## Caenorhabditis elegans acox-1.1 Acyl-coenzyme A oxidase acox-1.1

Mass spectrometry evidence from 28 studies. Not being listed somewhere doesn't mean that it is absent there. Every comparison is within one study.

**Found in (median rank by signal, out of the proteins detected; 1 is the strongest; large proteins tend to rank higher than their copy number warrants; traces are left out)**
- intestine [rank 490 of 2100 (1 study)]
- gravid adult [rank 750 of 3400 (1 study)]
- young adult [rank 930 of 4900 (3 studies, 310 to 1400)]
- larva [rank 800 of 3300 (1 study)]
- L4 larva [rank 1000 of 3800 (2 studies, 920 to 1100)]
- whole body [rank 1200 of 5100 (7 studies, 700 to 1700)]
- whole organism [rank 1100 of 4100 (6 studies, 970 to 2100)]
- whole animal [rank 1400 of 4700 (4 studies, 960 to 2200)]
- adult worm [rank 1200 of 2100 (1 study)]
- dauer larva [rank 1600 of 3100 (1 study)]

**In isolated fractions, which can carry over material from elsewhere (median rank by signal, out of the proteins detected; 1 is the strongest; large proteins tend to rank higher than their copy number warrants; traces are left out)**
- L4 larva, mitochondria [rank 410 of 5900 (1 study)]
- whole animal, insoluble fraction [rank 770 of 3900 (1 study)]
- whole animal, polysomes [rank 710 of 2900 (1 study)]
- whole-animal lysate, insoluble fraction [rank 740 of 2700 (1 study)]
- whole-animal lysate, soluble fraction [rank 1000 of 4000 (1 study)]

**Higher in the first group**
- whole daf-2(e1370) mutant Caenorhabditis elegans larvae | L3 larvae (exiting dauer) vs dauer larvae | 4.5× (n=3)
- insoluble fraction of lysate from non-synchronized hsp-17 deletion Caenorhabditis elegans heated at 37 °C | added Sip1 vs no added chaperone | 1.7× (n=4)
- whole adult Caenorhabditis elegans npr-8 mutant worms | Pseudomonas aeruginosa PA14 infection vs E. coli OP50 in npr-8 mutant worms | 3.4× (n=5)

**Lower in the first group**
- whole L1 larvae of Caenorhabditis elegans (wild type N2) | UV-B (60 mJ/cm2, 6 h) vs mock treatment | 2.3× (n=5)
- whole L1 larvae of Caenorhabditis elegans lin-52(n771) mutants | UV-B (60 mJ/cm2, 6 h) vs mock treatment | 2.1× (n=5)
- insoluble protein aggregates from Caenorhabditis elegans | day 6 vs day 0, wild type | 2.4× (n=3)
- whole Caenorhabditis elegans worms | ufd-3 mutant vs wild type | 1.5× (n=3)
- whole adult C. elegans worms | day 15 vs day 1 of adulthood, wild type | 2.4× (n=4)
- whole adult Caenorhabditis elegans worms fed E. coli HT115 | adult day 12 vs adult day 2, both control RNAi | 2× (n=5)
- whole 4-day-old adult Caenorhabditis elegans EG1285 unc-47p::GFP GABAergic reporter worms | 200 µg/mL silica nanoparticles vs water mock control | 1.9× (n=6)

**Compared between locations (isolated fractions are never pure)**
- Caenorhabditis elegans | gonad vs intestine, single-worm tissue | 26× lower (n=6)
- Caenorhabditis elegans | gonad vs intestine, tissue pooled from five worms | 110× lower (n=4)